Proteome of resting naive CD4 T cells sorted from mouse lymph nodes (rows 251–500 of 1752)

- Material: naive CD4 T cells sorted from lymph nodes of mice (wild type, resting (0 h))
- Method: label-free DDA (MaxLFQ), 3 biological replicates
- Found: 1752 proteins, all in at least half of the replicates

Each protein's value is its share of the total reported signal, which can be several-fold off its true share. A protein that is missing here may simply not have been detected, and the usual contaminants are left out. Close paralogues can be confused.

| rank | gene | accession | protein | share (%) | detected in |
| --- | --- | --- | --- | --- | --- |
| 251 | Ewsr1 | Q61545 | RNA-binding protein EWS | 0.033 | 3/3 |
| 252 | Vdac2 | Q60930 | Non-selective voltage-gated ion channel VDAC2 | 0.033 | 3/3 |
| 253 | Ppp2r1a | Q76MZ3 | Serine/threonine-protein phosphatase 2A 65 kDa regulatory subunit A alpha isoform | 0.033 | 3/3 |
| 254 | Rps7 | P62082 | Small ribosomal subunit protein eS7 | 0.033 | 3/3 |
| 255 | Syncrip | Q7TMK9 | Heterogeneous nuclear ribonucleoprotein Q | 0.033 | 3/3 |
| 256 | Septin9 | Q80UG5 | Septin-9 | 0.033 | 3/3 |
| 257 | Snrpd2 | P62317 | Small nuclear ribonucleoprotein Sm D2 | 0.033 | 3/3 |
| 258 | Pdcd4 | Q61823 | Programmed cell death protein 4 | 0.032 | 3/3 |
| 259 | Cct7 | P80313 | T-complex protein 1 subunit eta | 0.032 | 3/3 |
| 260 | Pabpc1 | P29341 | Polyadenylate-binding protein 1 | 0.032 | 3/3 |
| 261 | Rpl19 | P84099 | Large ribosomal subunit protein eL19 | 0.032 | 3/3 |
| 262 | Pdcd6ip | Q9WU78 | Programmed cell death 6-interacting protein | 0.032 | 3/3 |
| 263 | Rps27 | Q6ZWU9 | Small ribosomal subunit protein eS27 | 0.032 | 3/3 |
| 264 | Sh3kbp1 | Q8R550 | SH3 domain-containing kinase-binding protein 1 | 0.031 | 3/3 |
| 265 | Txn | P10639 | Thioredoxin | 0.031 | 3/3 |
| 266 | Cdc42 | P60766 | Cell division control protein 42 homolog | 0.031 | 3/3 |
| 267 | Psma3 | O70435 | Proteasome subunit alpha type-3 | 0.031 | 3/3 |
| 268 | Rpl34 | Q9D1R9 | Large ribosomal subunit protein eL34 | 0.031 | 3/3 |
| 269 | Apex1 | P28352 | DNA repair nuclease/redox regulator APEX1 | 0.03 | 3/3 |
| 270 | Cct4 | P80315 | T-complex protein 1 subunit delta | 0.03 | 3/3 |
| 271 | Rps15a | P62245 | Small ribosomal subunit protein uS8 | 0.03 | 3/3 |
| 272 | Rpl35a | O55142 | Large ribosomal subunit protein eL33 | 0.03 | 3/3 |
| 273 | Ass1 | P16460 | Argininosuccinate synthase | 0.03 | 3/3 |
| 274 | Gsn | P13020 | Gelsolin | 0.029 | 3/3 |
| 275 | Slc25a12 | Q8BH59 | Electrogenic aspartate/glutamate antiporter SLC25A12, mitochondrial | 0.029 | 3/3 |
| 276 | Tpt1 | P63028 | Translationally-controlled tumor protein | 0.029 | 3/3 |
| 277 | Raly | Q64012 | RNA-binding protein Raly | 0.029 | 3/3 |
| 278 | Rps16 | P14131 | Small ribosomal subunit protein uS9 | 0.029 | 3/3 |
| 279 | Eif4a3 | Q91VC3 | Eukaryotic initiation factor 4A-III | 0.029 | 3/3 |
| 280 | H1-0 | P10922 | Histone H1.0 | 0.029 | 3/3 |
| 281 | Psma5 | Q9Z2U1 | Proteasome subunit alpha type-5 | 0.029 | 3/3 |
| 282 | Septin6 | Q9R1T4 | Septin-6 | 0.029 | 3/3 |
| 283 | Raver1 | Q9CW46 | Ribonucleoprotein PTB-binding 1 | 0.029 | 3/3 |
| 284 | Rps25 | P62852 | Small ribosomal subunit protein eS25 | 0.029 | 3/3 |
| 285 | Esyt1 | Q3U7R1 | Extended synaptotagmin-1 | 0.029 | 3/3 |
| 286 | Cycs | P62897 | Cytochrome c, somatic | 0.028 | 3/3 |
| 287 | Rpl22 | P67984 | Large ribosomal subunit protein eL22 | 0.028 | 3/3 |
| 288 | Top2b | Q64511 | DNA topoisomerase 2-beta | 0.028 | 3/3 |
| 289 | Prdx4 | O08807 | Peroxiredoxin-4 | 0.028 | 3/3 |
| 290 | Eftud2 | O08810 | 116 kDa U5 small nuclear ribonucleoprotein component | 0.028 | 3/3 |
| 291 | Septin1 | P42209 | Septin-1 | 0.028 | 3/3 |
| 292 | Atp1a1 | Q8VDN2 | Sodium/potassium-transporting ATPase subunit alpha-1 | 0.028 | 3/3 |
| 293 | Rbbp4 | Q60972 | Histone-binding protein RBBP4 | 0.028 | 3/3 |
| 294 | Arhgap45 | Q3TBD2 | Rho GTPase-activating protein 45 | 0.028 | 3/3 |
| 295 | Tcp1 | P11983 | T-complex protein 1 subunit alpha | 0.027 | 3/3 |
| 296 | Tcof1 | O08784 | Treacle protein | 0.027 | 3/3 |
| 297 | U2af2 | P26369 | Splicing factor U2AF 65 kDa subunit | 0.027 | 3/3 |
| 298 | Got2 | P05202 | Aspartate aminotransferase, mitochondrial | 0.027 | 3/3 |
| 299 | Rpl31 | P62900 | Large ribosomal subunit protein eL31 | 0.027 | 3/3 |
| 300 | Nap1l4 | Q78ZA7 | Nucleosome assembly protein 1-like 4 | 0.027 | 3/3 |
| 301 | Idh2 | P54071 | Isocitrate dehydrogenase [NADP], mitochondrial | 0.027 | 3/3 |
| 302 | Pkp1 | P97350 | Plakophilin-1 | 0.026 | 3/3 |
| 303 | Gnb2 | P62880 | Guanine nucleotide-binding protein G(I)/G(S)/G(T) subunit beta-2 | 0.026 | 3/3 |
| 304 | Sarnp | Q9D1J3 | SAP domain-containing ribonucleoprotein | 0.026 | 3/3 |
| 305 | Sf3b3 | Q921M3 | Splicing factor 3B subunit 3 | 0.026 | 3/3 |
| 306 | Mybbp1a | Q7TPV4 | Myb-binding protein 1A | 0.026 | 3/3 |
| 307 | Pa2g4 | P50580 | Proliferation-associated protein 2G4 | 0.026 | 3/3 |
| 308 | Bin2 | D3Z6Q9 | Bridging integrator 2 | 0.026 | 3/3 |
| 309 | Vdac1 | Q60932 | Non-selective voltage-gated ion channel VDAC1 | 0.026 | 3/3 |
| 310 | Rps5 | P97461 | Small ribosomal subunit protein uS7 | 0.026 | 3/3 |
| 311 | Phb1 | P67778 | Prohibitin 1 | 0.026 | 3/3 |
| 312 | Pgd | Q9DCD0 | 6-phosphogluconate dehydrogenase, decarboxylating | 0.025 | 3/3 |
| 313 | Glyatl3 | E9Q5L8 | Glycine-N-acyltransferase-like protein 3 | 0.025 | 3/3 |
| 314 | Rab11b/Rab11a | P46638 | Ras-related protein Rab-11B | 0.025 | 3/3 |
| 315 | Kpnb1 | P70168 | Importin subunit beta-1 | 0.025 | 3/3 |
| 316 | Dync1h1 | Q9JHU4 | Cytoplasmic dynein 1 heavy chain 1 | 0.025 | 3/3 |
| 317 | Sf3b1 | Q99NB9 | Splicing factor 3B subunit 1 | 0.025 | 3/3 |
| 318 | Adh5 | P28474 | Alcohol dehydrogenase class-3 | 0.025 | 3/3 |
| 319 | Alyref/Alyref2 | O08583 | THO complex subunit 4 | 0.025 | 3/3 |
| 320 | Lmnb2 | P21619 | Lamin-B2 | 0.025 | 3/3 |
| 321 | Ssb | P32067 | Lupus La protein homolog | 0.024 | 3/3 |
| 322 | Rpl30 | P62889 | Large ribosomal subunit protein eL30 | 0.024 | 3/3 |
| 323 | Rps23 | P62267 | Small ribosomal subunit protein uS12 | 0.024 | 3/3 |
| 324 | Cox4i1 | P19783 | Cytochrome c oxidase subunit 4 isoform 1, mitochondrial | 0.024 | 3/3 |
| 325 | Hdgf | P51859 | Hepatoma-derived growth factor | 0.024 | 3/3 |
| 326 | Me2 | Q99KE1 | NAD-dependent malic enzyme, mitochondrial | 0.024 | 3/3 |
| 327 | Twf2 | Q9Z0P5 | Twinfilin-2 | 0.024 | 3/3 |
| 328 | Khsrp | Q3U0V1 | Far upstream element-binding protein 2 | 0.024 | 3/3 |
| 329 | Elavl1 | P70372 | ELAV-like protein 1 | 0.024 | 3/3 |
| 330 | Phb2 | O35129 | Prohibitin-2 | 0.024 | 3/3 |
| 331 | Rgs10 | Q9CQE5 | Regulator of G-protein signaling 10 | 0.024 | 3/3 |
| 332 | Srsf6 | Q3TWW8 | Serine/arginine-rich splicing factor 6 | 0.023 | 3/3 |
| 333 | Rps10 | P63325 | Small ribosomal subunit protein eS10 | 0.023 | 3/3 |
| 334 | Rab1a | Q5SW88 | small monomeric GTPase | 0.023 | 3/3 |
| 335 | Hdac1 | O09106 | Histone deacetylase 1 | 0.023 | 3/3 |
| 336 | Dars1 | Q922B2 | Aspartate--tRNA ligase, cytoplasmic | 0.023 | 3/3 |
| 337 | Capn1 | O35350 | Calpain-1 catalytic subunit | 0.023 | 3/3 |
| 338 | Ganab | Q8BHN3 | Neutral alpha-glucosidase AB | 0.023 | 3/3 |
| 339 | Arf3/Arf1/Arf2 | P61205 | ADP-ribosylation factor 3 | 0.023 | 3/3 |
| 340 | Atp5po | Q9DB20 | ATP synthase peripheral stalk subunit OSCP, mitochondrial | 0.023 | 3/3 |
| 341 | Tapbp | Q9R233 | Tapasin | 0.023 | 3/3 |
| 342 | Anp32b | Q9EST5 | Acidic leucine-rich nuclear phosphoprotein 32 family member B | 0.022 | 3/3 |
| 343 | Matr3 | Q8K310 | Matrin-3 | 0.022 | 3/3 |
| 344 | Arpc5 | Q9CPW4 | Actin-related protein 2/3 complex subunit 5 | 0.022 | 3/3 |
| 345 | Arf5 | P84084 | ADP-ribosylation factor 5 | 0.022 | 3/3 |
| 346 | Srsf5 | O35326 | Serine/arginine-rich splicing factor 5 | 0.022 | 3/3 |
| 347 | Spcs2 | Q9CYN2 | Signal peptidase complex subunit 2 | 0.022 | 3/3 |
| 348 | Phgdh | Q61753 | D-3-phosphoglycerate dehydrogenase | 0.022 | 3/3 |
| 349 | St13 | Q99L47 | Hsc70-interacting protein | 0.022 | 3/3 |
| 350 | Myo1g | Q5SUA5 | Unconventional myosin-Ig | 0.022 | 3/3 |
| 351 | Dek | Q7TNV0 | Protein DEK | 0.022 | 3/3 |
| 352 | Lck | P06240 | Proto-oncogene tyrosine-protein kinase LCK | 0.022 | 3/3 |
| 353 | Tpr | F6ZDS4 | Nucleoprotein TPR | 0.022 | 3/3 |
| 354 | Nherf1 | P70441 | Na(+)/H(+) exchange regulatory cofactor NHE-RF1 | 0.021 | 3/3 |
| 355 | Immt | Q8CAQ8 | MICOS complex subunit Mic60 | 0.021 | 3/3 |
| 356 | Evl | P70429 | Ena/VASP-like protein | 0.021 | 3/3 |
| 357 | Crlf3 | Q9Z2L7 | Cytokine receptor-like factor 3 | 0.021 | 3/3 |
| 358 | Rpl24 | Q8BP67 | Large ribosomal subunit protein eL24 | 0.021 | 3/3 |
| 359 | Psmb1 | O09061 | Proteasome subunit beta type-1 | 0.021 | 3/3 |
| 360 | Lmna | P48678 | Prelamin-A/C | 0.021 | 3/3 |
| 361 | Dkc1 | Q9ESX5 | H/ACA ribonucleoprotein complex subunit DKC1 | 0.021 | 3/3 |
| 362 | Psma4 | Q9R1P0 | Proteasome subunit alpha type-4 | 0.021 | 3/3 |
| 363 | Psmb3 | Q9R1P1 | Proteasome subunit beta type-3 | 0.021 | 3/3 |
| 364 | Sdha | Q8K2B3 | Succinate dehydrogenase [ubiquinone] flavoprotein subunit, mitochondrial | 0.021 | 3/3 |
| 365 | Rpl10/Rpl10l | Q6ZWV3 | Large ribosomal subunit protein uL16 | 0.021 | 3/3 |
| 366 | Hnrnpa0 | Q9CX86 | Heterogeneous nuclear ribonucleoprotein A0 | 0.021 | 3/3 |
| 367 | Eef1d | P57776 | Elongation factor 1-delta | 0.021 | 3/3 |
| 368 | Atp5f1c | Q91VR2 | ATP synthase F(1) complex subunit gamma, mitochondrial | 0.021 | 3/3 |
| 369 | Rps17 | P63276 | Small ribosomal subunit protein eS17 | 0.021 | 3/3 |
| 370 | Itgb2 | P11835 | Integrin beta-2 | 0.02 | 3/3 |
| 371 | Rpl9 | P51410 | Large ribosomal subunit protein uL6 | 0.02 | 3/3 |
| 372 | Tap2 | P36371 | Antigen peptide transporter 2 | 0.02 | 3/3 |
| 373 | Rpl8 | P62918 | Large ribosomal subunit protein uL2 | 0.02 | 3/3 |
| 374 | Elmo1 | Q8BPU7 | Engulfment and cell motility protein 1 | 0.02 | 3/3 |
| 375 | Hnrnpul2 | Q00PI9 | Heterogeneous nuclear ribonucleoprotein U-like protein 2 | 0.02 | 3/3 |
| 376 | Grap2 | O89100 | GRB2-related adaptor protein 2 | 0.02 | 3/3 |
| 377 | Rpl13a | P19253 | Large ribosomal subunit protein uL13 | 0.02 | 3/3 |
| 378 | Snrpd3 | P62320 | Small nuclear ribonucleoprotein Sm D3 | 0.02 | 3/3 |
| 379 | Mndal | D0QMC3 | Myeloid cell nuclear differentiation antigen-like protein | 0.02 | 3/3 |
| 380 | Rhog | P84096 | Rho-related GTP-binding protein RhoG | 0.02 | 3/3 |
| 381 | Impa1 | O55023 | Inositol monophosphatase 1 | 0.02 | 3/3 |
| 382 | Prdx3 | P20108 | Thioredoxin-dependent peroxide reductase, mitochondrial | 0.02 | 3/3 |
| 383 | Ddx17 | Q501J6 | Probable ATP-dependent RNA helicase DDX17 | 0.019 | 3/3 |
| 384 | S100a16 | Q9D708 | Protein S100-A16 | 0.019 | 3/3 |
| 385 | Psmb8 | P28063 | Proteasome subunit beta type-8 | 0.019 | 3/3 |
| 386 | Hcls1 | P49710 | Hematopoietic lineage cell-specific protein | 0.019 | 3/3 |
| 387 | Ruvbl1 | P60122 | RuvB-like 1 | 0.019 | 3/3 |
| 388 | Hadhb | Q99JY0 | Trifunctional enzyme subunit beta, mitochondrial | 0.019 | 3/3 |
| 389 | Gstp1/Gstp2 | P19157 | Glutathione S-transferase P 1 | 0.019 | 3/3 |
| 390 | Srsf7 | Q8BL97 | Serine/arginine-rich splicing factor 7 | 0.019 | 3/3 |
| 391 | Ruvbl2 | Q9WTM5 | RuvB-like 2 | 0.019 | 3/3 |
| 392 | Idh3a | Q9D6R2 | Isocitrate dehydrogenase [NAD] subunit alpha, mitochondrial | 0.019 | 3/3 |
| 393 | Nup85 | Q8R480 | Nuclear pore complex protein Nup85 | 0.019 | 3/3 |
| 394 | Cyrib | Q921M7 | CYFIP-related Rac1 interactor B | 0.019 | 3/3 |
| 395 | Hsp90b1 | P08113 | Endoplasmin | 0.019 | 3/3 |
| 396 | Pdhb | Q9D051 | Pyruvate dehydrogenase E1 component subunit beta, mitochondrial | 0.018 | 3/3 |
| 397 | Luc7l2 | Q7TNC4 | Putative RNA-binding protein Luc7-like 2 | 0.018 | 3/3 |
| 398 | Cbr1 | P48758 | Carbonyl reductase [NADPH] 1 | 0.018 | 3/3 |
| 399 | Nans | Q99J77 | N-acetylneuraminate-9-phosphate synthase | 0.018 | 3/3 |
| 400 | Pof1b | Q8K4L4 | Protein POF1B | 0.018 | 3/3 |
| 401 | Eif3a | P23116 | Eukaryotic translation initiation factor 3 subunit A | 0.018 | 3/3 |
| 402 | Mthfd1l | Q3V3R1 | Monofunctional C1-tetrahydrofolate synthase, mitochondrial | 0.018 | 3/3 |
| 403 | Snrpd1 | P62315 | Small nuclear ribonucleoprotein Sm D1 | 0.018 | 3/3 |
| 404 | Rab6b | P61294 | Ras-related protein Rab-6B | 0.018 | 3/3 |
| 405 | Naca | Q60817 | Nascent polypeptide-associated complex subunit alpha | 0.018 | 3/3 |
| 406 | Xpo1 | Q6P5F9 | Exportin-1 | 0.018 | 3/3 |
| 407 | Rpl29 | P47915 | Large ribosomal subunit protein eL29 | 0.018 | 3/3 |
| 408 | Snrnp70 | Q62376 | U1 small nuclear ribonucleoprotein 70 kDa | 0.017 | 3/3 |
| 409 | Dbnl | Q62418 | Drebrin-like protein | 0.017 | 3/3 |
| 410 | Uggt1 | Q6P5E4 | UDP-glucose:glycoprotein glucosyltransferase 1 | 0.017 | 3/3 |
| 411 | Ubtf | P25976 | Nucleolar transcription factor 1 | 0.017 | 3/3 |
| 412 | Mtap | Q9CQ65 | S-methyl-5'-thioadenosine phosphorylase | 0.017 | 3/3 |
| 413 | Cmpk1 | Q9DBP5 | UMP-CMP kinase | 0.017 | 3/3 |
| 414 | Psma1 | Q9R1P4 | Proteasome subunit alpha type-1 | 0.017 | 3/3 |
| 415 | Prmt1 | Q9JIF0 | Protein arginine N-methyltransferase 1 | 0.017 | 3/3 |
| 416 | Acin1 | Q9JIX8 | Apoptotic chromatin condensation inducer in the nucleus | 0.017 | 3/3 |
| 417 | Atp5pd | Q9DCX2 | ATP synthase peripheral stalk subunit d, mitochondrial | 0.017 | 3/3 |
| 418 | Cdc37 | Q61081 | Hsp90 co-chaperone Cdc37 | 0.017 | 3/3 |
| 419 | Rps24 | P62849 | Small ribosomal subunit protein eS24 | 0.017 | 3/3 |
| 420 | Crip1 | P63254 | Cysteine-rich protein 1 | 0.017 | 3/3 |
| 421 | Arhgap1 | Q5FWK3 | Rho GTPase-activating protein 1 | 0.017 | 3/3 |
| 422 | Got1 | P05201 | Aspartate aminotransferase, cytoplasmic | 0.017 | 3/3 |
| 423 | Sars1 | P26638 | Serine--tRNA ligase, cytoplasmic | 0.017 | 3/3 |
| 424 | Srrt | Q99MR6 | Serrate RNA effector molecule homolog | 0.016 | 3/3 |
| 425 | Psmd11 | Q8BG32 | 26S proteasome non-ATPase regulatory subunit 11 | 0.016 | 3/3 |
| 426 | Eif3e | P60229 | Eukaryotic translation initiation factor 3 subunit E | 0.016 | 3/3 |
| 427 | Cdipt | Q8VDP6 | CDP-diacylglycerol--inositol 3-phosphatidyltransferase | 0.016 | 3/3 |
| 428 | Rpl35 | Q6ZWV7 | Large ribosomal subunit protein uL29 | 0.016 | 3/3 |
| 429 | Cand1 | Q6ZQ38 | Cullin-associated NEDD8-dissociated protein 1 | 0.016 | 3/3 |
| 430 | Rpn1 | Q91YQ5 | Dolichyl-diphosphooligosaccharide--protein glycosyltransferase subunit 1 | 0.016 | 3/3 |
| 431 | Xpo5 | Q924C1 | Exportin-5 | 0.016 | 2/3 |
| 432 | Snx6 | Q6P8X1 | Sorting nexin-6 | 0.016 | 3/3 |
| 433 | Zap70 | P43404 | Tyrosine-protein kinase ZAP-70 | 0.016 | 3/3 |
| 434 | Ywhaq | P68254 | 14-3-3 protein theta | 0.016 | 3/3 |
| 435 | Rab5c | P35278 | Ras-related protein Rab-5C | 0.016 | 3/3 |
| 436 | Hnrnpr | Q8VHM5 | Heterogeneous nuclear ribonucleoprotein Q | 0.016 | 3/3 |
| 437 | Pgm2 | Q7TSV4 | Phosphopentomutase | 0.016 | 3/3 |
| 438 | Fmnl1 | Q9JL26 | Formin-like protein 1 | 0.016 | 3/3 |
| 439 | Gar1 | Q9CY66 | H/ACA ribonucleoprotein complex subunit 1 | 0.016 | 3/3 |
| 440 | Dnajc8 | Q6NZB0 | DnaJ homolog subfamily C member 8 | 0.016 | 3/3 |
| 441 | Nup210 | Q9QY81 | Nuclear pore membrane glycoprotein 210 | 0.015 | 3/3 |
| 442 | Pycard | Q9EPB4 | Apoptosis-associated speck-like protein containing a CARD | 0.015 | 3/3 |
| 443 | Rbm14 | Q8C2Q3 | RNA-binding protein 14 | 0.015 | 3/3 |
| 444 | Prdx5 | P99029 | Peroxiredoxin-5, mitochondrial | 0.015 | 3/3 |
| 445 | Eif2s3x | Q9Z0N1 | Eukaryotic translation initiation factor 2 subunit 3, X-linked | 0.015 | 3/3 |
| 446 | Ilf3 | Q9Z1X4 | Interleukin enhancer-binding factor 3 | 0.015 | 3/3 |
| 447 | Sucla2 | Q9Z2I9 | Succinate--CoA ligase [ADP-forming] subunit beta, mitochondrial | 0.015 | 3/3 |
| 448 | Dazap1 | Q9JII5 | DAZ-associated protein 1 | 0.015 | 3/3 |
| 449 | Hmgn2 | P09602 | Non-histone chromosomal protein HMG-17 | 0.015 | 3/3 |
| 450 | Gmfg | Q9ERL7 | Glia maturation factor gamma | 0.015 | 3/3 |
| 451 | Sf3a1 | Q8K4Z5 | Splicing factor 3A subunit 1 | 0.015 | 3/3 |
| 452 | Cyc1 | Q9D0M3 | Cytochrome c1, heme protein, mitochondrial | 0.015 | 3/3 |
| 453 | Psmc2 | P46471 | 26S proteasome regulatory subunit 7 | 0.015 | 3/3 |
| 454 | Anxa11 | P97384 | Annexin A11 | 0.015 | 3/3 |
| 455 | Fus | P56959 | RNA-binding protein FUS | 0.015 | 3/3 |
| 456 | Tsn | Q62348 | Translin | 0.015 | 3/3 |
| 457 | Rps28 | P62858 | Small ribosomal subunit protein eS28 | 0.015 | 3/3 |
| 458 | Rpl36a | P83882 | Large ribosomal subunit protein eL42 | 0.015 | 3/3 |
| 459 | Psip1 | Q99JF8 | PC4 and SFRS1-interacting protein | 0.015 | 3/3 |
| 460 | Ube2i | P63280 | SUMO-conjugating enzyme UBC9 | 0.015 | 3/3 |
| 461 | Smarcc2 | Q6PDG5 | SWI/SNF complex subunit SMARCC2 | 0.015 | 3/3 |
| 462 | Ppp2ca/Ppp2cb | P63330 | Serine/threonine-protein phosphatase 2A catalytic subunit alpha isoform | 0.015 | 3/3 |
| 463 | Nccrp1 | G3X9C2 | F-box only protein 50 | 0.015 | 3/3 |
| 464 | Snu13 | Q9D0T1 | NHP2-like protein 1 | 0.015 | 3/3 |
| 465 | Srsf3 | P84104 | Serine/arginine-rich splicing factor 3 | 0.015 | 3/3 |
| 466 | Mecp2 | Q9Z2D6 | Methyl-CpG-binding protein 2 | 0.015 | 3/3 |
| 467 | Pdha1 | P35486 | Pyruvate dehydrogenase E1 component subunit alpha, somatic form, mitochondrial | 0.015 | 3/3 |
| 468 | Bub3 | Q9WVA3 | Mitotic checkpoint protein BUB3 | 0.015 | 3/3 |
| 469 | Pygb | Q8CI94 | Glycogen phosphorylase, brain form | 0.014 | 3/3 |
| 470 | Tap1 | P21958 | Antigen peptide transporter 1 | 0.014 | 3/3 |
| 471 | Csk | P41241 | Tyrosine-protein kinase CSK | 0.014 | 3/3 |
| 472 | Vrk1 | Q80X41 | Serine/threonine-protein kinase VRK1 | 0.014 | 3/3 |
| 473 | Prpf19 | Q99KP6 | Pre-mRNA-processing factor 19 | 0.014 | 3/3 |
| 474 | Rplp2 | P99027 | Large ribosomal subunit protein P2 | 0.014 | 3/3 |
| 475 | Ptbp3 | Q8BHD7 | Polypyrimidine tract-binding protein 3 | 0.014 | 3/3 |
| 476 | Kars1 | Q99MN1 | Lysine--tRNA ligase | 0.014 | 3/3 |
| 477 | Kbtbd11 | Q8BNW9 | Kelch repeat and BTB domain-containing protein 11 | 0.014 | 3/3 |
| 478 | Smarca5 | Q91ZW3 | SWI/SNF-related matrix-associated actin-dependent regulator of chromatin subfamily A member 5 | 0.014 | 3/3 |
| 479 | Rpl23 | P62830 | Large ribosomal subunit protein uL14 | 0.014 | 3/3 |
| 480 | Eif3l | Q8QZY1 | Eukaryotic translation initiation factor 3 subunit L | 0.014 | 3/3 |
| 481 | Ywhag | P61982 | 14-3-3 protein gamma | 0.014 | 3/3 |
| 482 | Atp2a3 | Q64518 | Sarcoplasmic/endoplasmic reticulum calcium ATPase 3 | 0.014 | 3/3 |
| 483 | Suclg2 | Q9Z2I8 | Succinate--CoA ligase [GDP-forming] subunit beta, mitochondrial | 0.014 | 3/3 |
| 484 | Eprs1 | Q8CGC7 | Bifunctional glutamate/proline--tRNA ligase | 0.014 | 3/3 |
| 485 | Pcbp2 | Q61990 | Poly(rC)-binding protein 2 | 0.014 | 3/3 |
| 486 | Sec11a | Q9R0P6 | Signal peptidase complex catalytic subunit SEC11A | 0.014 | 3/3 |
| 487 | Tmsb10 | Q6ZWY8 | Thymosin beta-10 | 0.014 | 3/3 |
| 488 | Acadl | P51174 | Long-chain specific acyl-CoA dehydrogenase, mitochondrial | 0.014 | 3/3 |
| 489 | Api5 | O35841 | Apoptosis inhibitor 5 | 0.014 | 3/3 |
| 490 | Myh14 | Q6URW6 | Myosin-14 | 0.014 | 3/3 |
| 491 | Dcps | Q9DAR7 | m7GpppX diphosphatase | 0.013 | 3/3 |
| 492 | Anxa1 | P10107 | Annexin A1 | 0.013 | 3/3 |
| 493 | Limd2 | Q8BGB5 | LIM domain-containing protein 2 | 0.013 | 3/3 |
| 494 | Rbm3 | O89086 | RNA-binding protein 3 | 0.013 | 3/3 |
| 495 | Psmd3 | P14685 | 26S proteasome non-ATPase regulatory subunit 3 | 0.013 | 3/3 |
| 496 | Eif3c | Q8R1B4 | Eukaryotic translation initiation factor 3 subunit C | 0.013 | 3/3 |
| 497 | Rab7a | P51150 | Ras-related protein Rab-7a | 0.013 | 3/3 |
| 498 | U2af1/U2af1l4 | Q9D883 | Splicing factor U2AF 35 kDa subunit | 0.013 | 3/3 |
| 499 | Pak2 | Q8CIN4 | Serine/threonine-protein kinase PAK 2 | 0.013 | 3/3 |
| 500 | Dnm2 | P39054 | Dynamin-2 | 0.013 | 3/3 |